Mus musculus Nphs1 Nephrin

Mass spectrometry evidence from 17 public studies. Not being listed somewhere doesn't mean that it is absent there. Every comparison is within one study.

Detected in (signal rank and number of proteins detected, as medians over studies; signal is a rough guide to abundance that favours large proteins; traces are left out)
podocytes — rank 42 of 3500 (1 study)
glomeruli — rank 110 of 9700 (1 study)
kidney glomerulus — rank 160 of 8800 (1 study)
glomerulus — rank 440 of 4200 (5 studies, 290 to 1400)
kidney — rank 3900 of 7100 (8 studies, middle half 3600 to 4300)
kidney tubules — rank 3800 of 6100 (2 studies, 3800 to 3900)

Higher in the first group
epididymal visceral white adipose tissue of mice | 8 weeks high-fat diet vs 8 weeks regular chow | 6.8x (n=5)
epididymal visceral white adipose tissue of mice | 4 weeks high-fat diet then 4 weeks chow vs 8 weeks regular chow | 4.8x (n=5)

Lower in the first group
isolated glomeruli of mice | anti-THSD7A IgG vs control IgG, in wild-type mice | 2x (n=7)

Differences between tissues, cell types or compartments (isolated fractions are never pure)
Mus musculus | podocytes vs endothelial cells | 1400x higher (n=5)